PF3D7_0403800 (Alpha/beta hydrolase, putative) in Plasmodium falciparum

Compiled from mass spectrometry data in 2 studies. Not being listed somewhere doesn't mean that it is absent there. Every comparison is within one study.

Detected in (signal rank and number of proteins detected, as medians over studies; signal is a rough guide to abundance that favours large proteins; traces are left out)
  cultured cells: no. 2300 of 4100 (1 study)
  gametocytes: no. 2700 of 4300 (1 study)

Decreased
  DPL deletion vs wild type, day 9, in Plasmodium falciparum IGP2 gametocytes in cultured human red blood cells: 1.5× (n=4)

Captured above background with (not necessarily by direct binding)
  PhIL1-BirA-GFP with biotin vs wild-type 3D7 with biotin, in streptavidin pull-downs from Plasmodium falciparum PfPhIL1-BirA-GFP blood-stage parasites vs streptavidin pull-downs from Plasmodium falciparum 3D7 blood-stage parasites: 6.7× (n=2)